**SAUSA300_2094, EVE domain-containing protein, Staphylococcus aureus**

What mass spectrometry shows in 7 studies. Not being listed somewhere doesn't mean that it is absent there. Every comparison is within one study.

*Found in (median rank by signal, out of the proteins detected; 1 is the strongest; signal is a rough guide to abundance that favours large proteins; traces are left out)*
* cultured cells — no. 490 of 1400 (7 studies, 390 to 650)

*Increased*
* Staphylococcus aureus USA300 JE2 transposon mutants grown overnight in Todd Hewitt broth; Stk1 (pknB) disruption vs control sdrE disruption: 1.7× (n=4)
* Staphylococcus aureus USA300 JE2 cultures in BHI broth; cefazolin (16 µg/mL) vs untreated: 1.5× (n=3)
* Staphylococcus aureus JE2 (MRSA) cultures grown on agar; growth in milk vs growth on BHI: 1.6× (n=5)

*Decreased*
* secreted proteins from Staphylococcus aureus USA300 LAC cultures grown in TSB; 16 h vs 3 h of growth: 2.8× (n=4)